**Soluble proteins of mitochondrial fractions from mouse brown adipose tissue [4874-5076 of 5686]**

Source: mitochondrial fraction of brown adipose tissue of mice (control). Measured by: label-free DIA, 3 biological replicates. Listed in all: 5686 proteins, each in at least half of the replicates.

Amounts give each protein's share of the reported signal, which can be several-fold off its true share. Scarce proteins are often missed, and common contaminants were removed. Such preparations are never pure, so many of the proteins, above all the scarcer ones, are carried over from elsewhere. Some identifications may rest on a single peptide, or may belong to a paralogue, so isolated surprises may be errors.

| Gene | Protein name | Share (ppm) | Detected in |
| --- | --- | --- | --- |
| Ltf | Lactotransferrin | 5.7 | 3/3 |
| Rab43 | Rab43 protein | 5.7 | 3/3 |
| Slc29a3 | Equilibrative nucleoside transporter 3 | 5.7 | 3/3 |
| Upf3b | UPF3 regulator of nonsense transcripts homolog B (yeast) | 5.7 | 3/3 |
| Lrch3 | DISP complex protein LRCH3 | 5.7 | 3/3 |
| Map3k5 | Mitogen-activated protein kinase kinase kinase 5 | 5.7 | 3/3 |
| Sdf2l1 | Stromal cell-derived factor 2-like protein 1 | 5.7 | 2/3 |
| Dhx38 | RNA helicase | 5.7 | 2/3 |
| Khsrp | Far upstream element-binding protein 2 | 5.7 | 3/3 |
| Cmtr1 | Cap-specific mRNA (nucleoside-2'-O-)-methyltransferase 1 | 5.7 | 3/3 |
| Spg11 | Spatacsin | 5.7 | 3/3 |
| Pank4 | 4'-phosphopantetheine phosphatase | 5.6 | 3/3 |
| Grb14 | Growth factor receptor-bound protein 14 | 5.6 | 3/3 |
| Tor3a | Torsin-3A | 5.6 | 3/3 |
| Raly | RNA-binding protein Raly | 5.6 | 3/3 |
| Ptpn14 | Tyrosine-protein phosphatase non-receptor type 14 | 5.6 | 2/3 |
| Pfkfb3 | 6-phosphofructo-2-kinase | 5.6 | 3/3 |
| Rtf1 | RNA polymerase-associated protein RTF1 homolog | 5.6 | 3/3 |
| Umps | Uridine 5'-monophosphate synthase | 5.6 | 3/3 |
| Tubb1 | Tubulin beta-1 chain | 5.6 | 3/3 |
| Tm7sf3 | Transmembrane 7 superfamily member 3 | 5.6 | 3/3 |
| Tmem41b | Transmembrane protein 41B | 5.6 | 3/3 |
| RO60 | RNA-binding protein Ro60 | 5.6 | 3/3 |
| Gmfg | Glia maturation factor gamma | 5.6 | 3/3 |
| Zswim8 | Zinc finger SWIM domain-containing protein 8 | 5.6 | 3/3 |
| Rab3il1 | Guanine nucleotide exchange factor for Rab-3A | 5.6 | 3/3 |
| Pigh | Phosphatidylinositol N-acetylglucosaminyltransferase subunit H | 5.6 | 2/3 |
| Cemip2 | Cell surface hyaluronidase | 5.6 | 2/3 |
| Ltn1 | E3 ubiquitin-protein ligase listerin | 5.6 | 3/3 |
| Saa1 | Serum amyloid A-1 protein | 5.6 | 2/3 |
| Fbxo21 | F-box only protein 21 | 5.6 | 2/3 |
| Rwdd1 | RWD domain-containing protein 1 | 5.6 | 3/3 |
| Dock6 | Dedicator of cytokinesis protein 6 | 5.6 | 3/3 |
| Pacc1 | Proton-activated chloride channel | 5.6 | 3/3 |
| Mapk12 | Mitogen-activated protein kinase 12 | 5.6 | 2/3 |
| Cd300ld3 | CMRF35-like molecule 3 | 5.6 | 3/3 |
| Cpm | Carboxypeptidase M | 5.5 | 3/3 |
| Uba5 | Ubiquitin-like modifier-activating enzyme 5 | 5.5 | 3/3 |
| Dcun1d2 | DCN1-like protein 2 | 5.5 | 3/3 |
| Heatr5a | HEAT repeat-containing protein 5A | 5.5 | 3/3 |
| Ripk3 | Receptor-interacting serine/threonine-protein kinase 3 | 5.5 | 2/3 |
| Smap2 | Stromal membrane-associated protein 2 | 5.5 | 2/3 |
| Ampd1 | AMP deaminase 1 | 5.5 | 3/3 |
| Srrm1 | Serine/arginine repetitive matrix protein 1 | 5.5 | 3/3 |
| Alcam | CD166 antigen | 5.5 | 3/3 |
| Sf3a3 | Splicing factor 3A subunit 3 | 5.5 | 2/3 |
| Syt2 | Synaptotagmin-2 | 5.5 | 3/3 |
| Trak2 | Trafficking protein, kinesin-binding 2 | 5.5 | 2/3 |
| Ocrl | Inositol polyphosphate 5-phosphatase OCRL | 5.5 | 3/3 |
| Eftud2 | 116 kDa U5 small nuclear ribonucleoprotein component | 5.5 | 3/3 |
| Smg8 | Nonsense-mediated mRNA decay factor SMG8 | 5.5 | 2/3 |
| Kank2 | KN motif and ankyrin repeat domain-containing protein 2 | 5.5 | 3/3 |
| Stat2 | Signal transducer and activator of transcription 2 | 5.5 | 3/3 |
| Fcho2 | F-BAR domain only protein 2 | 5.5 | 3/3 |
| Tecpr2 | Tectonin beta-propeller repeat-containing 2 | 5.5 | 2/3 |
| Ifit1 | Antiviral innate immune response effector IFIT1 | 5.5 | 2/3 |
| Zfand2b | AN1-type zinc finger protein 2B | 5.4 | 2/3 |
| Arl10 | ADP-ribosylation factor-like protein 10 | 5.4 | 2/3 |
| Osbpl10 | Oxysterol-binding protein-related protein 10 | 5.4 | 3/3 |
| Trim16 | Tripartite motif-containing protein 16 | 5.4 | 3/3 |
| Iws1 | Protein IWS1 homolog | 5.4 | 3/3 |
| Sigmar1 | Sigma non-opioid intracellular receptor 1 | 5.4 | 3/3 |
| App | Amyloid-beta precursor protein | 5.4 | 3/3 |
| Rasa1 | RAS p21 protein activator 1 | 5.4 | 3/3 |
| Secisbp2l | Selenocysteine insertion sequence-binding protein 2-like | 5.4 | 3/3 |
| Rnf20 | E3 ubiquitin-protein ligase BRE1A | 5.4 | 3/3 |
| Cmas | N-acylneuraminate cytidylyltransferase | 5.4 | 3/3 |
| Slc12a6 | Solute carrier family 12 member 6 | 5.4 | 2/3 |
| Cend1 | Cell cycle exit and neuronal differentiation protein 1 | 5.4 | 3/3 |
| Fbxo30 | F-box only protein 30 | 5.4 | 3/3 |
| Cdh5 | Cadherin-5 | 5.4 | 3/3 |
| Nherf2 | Na(+)/H(+) exchange regulatory cofactor NHE-RF2 | 5.4 | 3/3 |
| Slfn5 | Schlafen family member 5 | 5.4 | 3/3 |
| Lmnb1 | Lamin-B1 | 5.4 | 3/3 |
| Uba3 | NEDD8-activating enzyme E1 catalytic subunit | 5.4 | 2/3 |
| Airim | AFG2-interacting ribosome maturation factor | 5.4 | 2/3 |
| Dimt1 | Dimethyladenosine transferase | 5.4 | 2/3 |
| Lyst | Lysosomal-trafficking regulator | 5.4 | 2/3 |
| Itga9 | Integrin alpha-9 | 5.4 | 2/3 |
| Cln3 | Battenin | 5.4 | 3/3 |
| Tbcd | Tubulin-specific chaperone D | 5.3 | 3/3 |
| Cul9 | Cullin-9 | 5.3 | 3/3 |
| Man1a2 | Mannosyl-oligosaccharide 1,2-alpha-mannosidase IB | 5.3 | 3/3 |
| Itih1 | Inter-alpha-trypsin inhibitor heavy chain H1 | 5.3 | 3/3 |
| Cul7 | Cullin-7 | 5.3 | 3/3 |
| Slc15a4 | Solute carrier family 15 member 4 | 5.3 | 3/3 |
| Pde4d | 3',5'-cyclic-AMP phosphodiesterase 4D | 5.3 | 2/3 |
| Tmem175 | Endosomal/lysosomal proton channel TMEM175 | 5.3 | 3/3 |
| Ghr | Growth hormone receptor | 5.3 | 3/3 |
| Parp14 | Protein mono-ADP-ribosyltransferase PARP14 | 5.3 | 2/3 |
| Ap3m2 | AP-3 complex subunit mu-2 | 5.3 | 2/3 |
| Obscn | Obscurin | 5.3 | 3/3 |
| Plxna4 | Plexin-A4 | 5.3 | 3/3 |
| Nub1 | NEDD8 ultimate buster 1 | 5.3 | 3/3 |
| Tusc3 | Dolichyl-diphosphooligosaccharide--protein glycosyltransferase subunit TUSC3 | 5.3 | 2/3 |
| Htatsf1 | 17S U2 SnRNP complex component HTATSF1 | 5.3 | 3/3 |
| Ift140 | Intraflagellar transport protein 140 homolog | 5.3 | 2/3 |
| Armcx3 | Armadillo repeat-containing X-linked protein 3 | 5.3 | 3/3 |
| Mtmr14 | Phosphatidylinositol-3,5-bisphosphate 3-phosphatase MTMR14 | 5.3 | 3/3 |
| Galnt1 | Polypeptide N-acetylgalactosaminyltransferase 1 | 5.3 | 3/3 |
| Znfx1 | NFX1-type zinc finger-containing protein 1 | 5.3 | 3/3 |
| Cox16 | Cytochrome c oxidase assembly protein COX16 homolog, mitochondrial | 5.3 | 2/3 |
| Gramd1a | Protein Aster-A | 5.2 | 3/3 |
| St7 | Suppressor of tumorigenicity 7 protein | 5.2 | 3/3 |
| Cdc16 | Cell division cycle protein 16 homolog | 5.2 | 2/3 |
| Chmp7 | Charged multivesicular body protein 7 | 5.2 | 3/3 |
| Itgam | Integrin alpha-M | 5.2 | 3/3 |
| Mon1a | Vacuolar fusion protein MON1 homolog A | 5.2 | 2/3 |
| Vcpip1 | Deubiquitinating protein VCPIP1 | 5.2 | 3/3 |
| Zyg11b | Protein zyg-11 homolog B | 5.2 | 3/3 |
| Josd1 | Josephin-1 | 5.2 | 2/3 |
| Pof1b | Protein POF1B | 5.2 | 2/3 |
| Slc36a1 | Proton-coupled amino acid transporter 1 | 5.2 | 3/3 |
| Dpt | Dermatopontin | 5.2 | 3/3 |
| Apaf1 | Apoptotic protease-activating factor 1 | 5.2 | 3/3 |
| Gtf2f2 | General transcription factor IIF subunit 2 | 5.2 | 2/3 |
| Krit1 | Krev interaction trapped protein 1 | 5.2 | 3/3 |
| Frs2 | Fibroblast growth factor receptor substrate 2 | 5.2 | 3/3 |
| F7 | Coagulation factor VII | 5.2 | 2/3 |
| G0s2 | G0/G1 switch protein 2 | 5.2 | 3/3 |
| Sdf2 | Stromal cell-derived factor 2 | 5.2 | 3/3 |
| Mospd2 | Motile sperm domain-containing protein 2 | 5.2 | 2/3 |
| Naa10 | N-alpha-acetyltransferase 10 | 5.2 | 3/3 |
| Cd6 | T-cell differentiation antigen CD6 | 5.2 | 2/3 |
| Pard3 | Partitioning defective 3 homolog | 5.2 | 3/3 |
| Ncoa4 | Nuclear receptor coactivator 4 | 5.2 | 2/3 |
| Asap1 | Arf-GAP with SH3 domain, ANK repeat and PH domain-containing protein 1 | 5.1 | 3/3 |
| Vti1a | Vesicle transport through interaction with t-SNAREs homolog 1A | 5.1 | 3/3 |
| Ltbp3 | Latent-transforming growth factor beta-binding protein 3 | 5.1 | 3/3 |
| Pum2 | Pumilio homolog 2 | 5.1 | 3/3 |
| B3galt2 | Beta-1,3-galactosyltransferase 2 | 5.1 | 3/3 |
| Cnot2 | CCR4-NOT transcription complex subunit 2 | 5.1 | 3/3 |
| Stard3nl | STARD3 N-terminal-like protein | 5.1 | 2/3 |
| Pdcd2 | Programmed cell death protein 2 | 5.1 | 3/3 |
| Sh3d19 | SH3 domain-containing protein 19 | 5.1 | 2/3 |
| Cadm1 | Cell adhesion molecule 1 | 5.1 | 3/3 |
| Golga3 | Golgin subfamily A member 3 | 5.1 | 3/3 |
| Scarf1 | Scavenger receptor class F member 1 | 5.1 | 3/3 |
| Pnn | Pinin | 5.1 | 3/3 |
| Cd55 | Complement decay-accelerating factor, GPI-anchored | 5.1 | 3/3 |
| Mast3 | Microtubule-associated serine/threonine-protein kinase 3 | 5.1 | 2/3 |
| Dst | Dystonin | 5.1 | 3/3 |
| Cul2 | Cullin-2 | 5.1 | 3/3 |
| Dennd4a | DENN/MADD domain-containing 4A | 5.1 | 3/3 |
| Cd5l | CD5 antigen-like | 5 | 3/3 |
| Nt5c2 | Cytosolic purine 5'-nucleotidase | 5 | 3/3 |
| Dpy19l1 | Protein C-mannosyl-transferase DPY19L1 | 5 | 3/3 |
| Pi4kb | Phosphatidylinositol 4-kinase beta | 5 | 3/3 |
| Lpp | Lipoma-preferred partner homolog | 5 | 3/3 |
| Rasgrp2 | RAS guanyl-releasing protein 2 | 5 | 3/3 |
| Enpp2 | Autotaxin | 5 | 3/3 |
| Foxo1 | Forkhead box protein O1 | 5 | 2/3 |
| Rbp1 | Retinol-binding protein 1 | 5 | 2/3 |
| Dcxr | L-xylulose reductase | 5 | 3/3 |
| B4galt7 | Beta-1,4-galactosyltransferase 7 | 5 | 3/3 |
| Tnfrsf14 | Tumor necrosis factor receptor superfamily member 14 | 5 | 2/3 |
| Supt5h | Transcription elongation factor SPT5 | 5 | 2/3 |
| Rpap3 | RNA polymerase II-associated protein 3 | 5 | 3/3 |
| Sypl | Synaptophysin-like protein | 5 | 3/3 |
| Map2k3 | Dual specificity mitogen-activated protein kinase kinase 3 | 5 | 3/3 |
| Ptgs1 | Prostaglandin G/H synthase 1 | 5 | 3/3 |
| Mvk | Mevalonate kinase | 5 | 2/3 |
| Rbp7 | Retinoid-binding protein 7 | 5 | 2/3 |
| Smim19 | Small integral membrane protein 19 | 5 | 3/3 |
| Fam114a1 | Protein Noxp20 | 5 | 3/3 |
| Tnnt1 | Troponin T, slow skeletal muscle | 5 | 3/3 |
| Adcy5 | Adenylate cyclase type 5 | 5 | 3/3 |
| Mtmr9 | Myotubularin-related protein 9 | 5 | 3/3 |
| Adcy4 | Adenylate cyclase type 4 | 5 | 2/3 |
| Clcn6 | H(+)/Cl(-) exchange transporter 6 | 4.9 | 3/3 |
| Rab3ip | Rab-3A-interacting protein | 4.9 | 3/3 |
| Xpo6 | Exportin-6 | 4.9 | 3/3 |
| Cpeb2 | Cytoplasmic polyadenylation element-binding protein 2 | 4.9 | 3/3 |
| Dhrs11 | Dehydrogenase/reductase SDR family member 11 | 4.9 | 2/3 |
| Tbce | Tubulin-specific chaperone E | 4.9 | 3/3 |
| Mup18/Mup6/Mup11 | Major urinary protein 18 | 4.9 | 3/3 |
| Atp4b | Potassium-transporting ATPase subunit beta | 4.9 | 3/3 |
| Wbp11 | WW domain-binding protein 11 | 4.9 | 3/3 |
| Ddr2 | Discoidin domain-containing receptor 2 | 4.9 | 3/3 |
| Uap1 | UDP-N-acetylhexosamine pyrophosphorylase | 4.9 | 3/3 |
| Akt1 | RAC-alpha serine/threonine-protein kinase | 4.9 | 3/3 |
| Gemin5 | Gem-associated protein 5 | 4.9 | 2/3 |
| Txlng | Gamma-taxilin | 4.9 | 3/3 |
| Man1b1 | Endoplasmic reticulum mannosyl-oligosaccharide 1,2-alpha-mannosidase | 4.9 | 2/3 |
| Pdlim3 | PDZ and LIM domain protein 3 | 4.9 | 2/3 |
| Abca3 | Phospholipid-transporting ATPase ABCA3 | 4.9 | 2/3 |
| Gcc2 | GRIP and coiled-coil domain-containing protein 2 | 4.9 | 2/3 |
| Pdk3 | [Pyruvate dehydrogenase (acetyl-transferring)] kinase isozyme 3, mitochondrial | 4.9 | 3/3 |
| Ftsj1 | tRNA (cytidine(32)/guanosine(34)-2'-O)-methyltransferase | 4.9 | 3/3 |
| Ppp1r2 | Protein phosphatase inhibitor 2 | 4.9 | 3/3 |
| Arhgap35 | Rho GTPase-activating protein 35 | 4.9 | 3/3 |
| Mif4gd | MIF4G domain-containing protein | 4.9 | 3/3 |
| Smyd1 | Histone-lysine N-methyltransferase Smyd1 | 4.9 | 2/3 |
| Mthfsd | Methenyltetrahydrofolate synthase domain-containing protein | 4.9 | 3/3 |
| Pcdh7 | Protocadherin 7 | 4.9 | 2/3 |
| Ikbkb | Inhibitor of nuclear factor kappa-B kinase subunit beta | 4.8 | 2/3 |
| Smad5 | Mothers against decapentaplegic homolog 5 | 4.8 | 3/3 |
| Syn1 | Synapsin-1 | 4.8 | 3/3 |
| Rasal2 | RAS protein activator-like 2 | 4.8 | 3/3 |
| Ppp2r5c | Serine/threonine-protein phosphatase 2A 56 kDa regulatory subunit gamma isoform | 4.8 | 3/3 |
| Edem1 | ER degradation-enhancing alpha-mannosidase-like protein 1 | 4.8 | 2/3 |
| Ube2dnl1 | Ubiquitin-conjugating enzyme E2D N-terminal-like 1 | 4.8 | 2/3 |
| Rb1cc1 | RB1-inducible coiled-coil protein 1 | 4.8 | 3/3 |